Oryza sativa OSJNBa0073L04.5 protein (OSJNBa0073L04.5) [A0A0P0W9V8]

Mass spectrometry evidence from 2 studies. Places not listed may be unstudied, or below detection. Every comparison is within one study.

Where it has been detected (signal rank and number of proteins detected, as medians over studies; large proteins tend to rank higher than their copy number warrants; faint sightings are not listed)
* seed — no. 3400 of 6000 (1 study)
* leaf — no. 4100 of 7500 (1 study)

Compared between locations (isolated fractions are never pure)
* seed vs leaf, in Oryza sativa: 2.7x higher (n=3)